# Extracellular vesicle proteins of a bone-metastatic 786-O renal carcinoma subline versus its parental line

A bone-seeking variant of the human clear cell renal carcinoma line 786-O was derived by in vivo selection: luciferase-labelled cells were injected into mice and cells were recovered from bone metastases. Vesicles from the variant and from the parental luciferase-labelled line were collected the same way, by affinity capture of phosphatidylserine-bearing vesicles from culture supernatant. The comparison asks what vesicle cargo distinguishes the metastatic subline, whose vesicles, injected into mice, promoted bone marrow angiogenesis.

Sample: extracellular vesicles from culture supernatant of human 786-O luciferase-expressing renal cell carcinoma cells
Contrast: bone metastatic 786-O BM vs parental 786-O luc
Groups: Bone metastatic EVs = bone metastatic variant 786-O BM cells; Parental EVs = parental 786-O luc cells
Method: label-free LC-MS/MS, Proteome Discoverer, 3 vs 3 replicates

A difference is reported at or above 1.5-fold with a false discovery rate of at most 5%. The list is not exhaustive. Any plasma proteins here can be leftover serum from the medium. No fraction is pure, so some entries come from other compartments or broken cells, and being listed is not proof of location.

Of 687 proteins compared, 3 were higher and 9 lower in “Bone metastatic EVs” than in “Parental EVs”.

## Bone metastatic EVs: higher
symbol	protein_name	fold_change	consistent_replicates
VAMP3	Vesicle-associated membrane protein 3	10×	3/3
MCAM	Cell surface glycoprotein MUC18	5×	3/3
NME2	Nucleoside diphosphate kinase B	3.7×	3/3

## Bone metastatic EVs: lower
symbol	protein	fold_change	consistent_replicates
SLCO4A1	Solute carrier organic anion transporter family member 4A1	5.6×	3/3
TGM2	Protein-glutamine gamma-glutamyltransferase 2	4.9×	3/3
PRNP	Major prion protein	4.1×	3/3
EVA1A	Protein eva-1 homolog A	3.9×	3/3
EHD4	EH domain-containing protein 4	3.7×	3/3
COL4A2	Collagen alpha-2(IV) chain	3.3×	3/3
YBX1	Y-box-binding protein 1	2.6×	3/3
HTRA1	Serine protease HTRA1	2.6×	3/3
ARRDC1	Arrestin domain-containing protein 1	2.5×	3/3

The membrane proteins VAMP3 and MCAM (MUC18, CD146) are higher in vesicles from the bone-metastatic variant, and MCAM is an endothelial and pericyte adhesion molecule. Tissue transglutaminase (TGM2), prion protein and the anion transporter SLCO4A1 are lower. The variant is a subline selected in mice, so some differences may reflect clonal selection rather than the metastatic trait itself.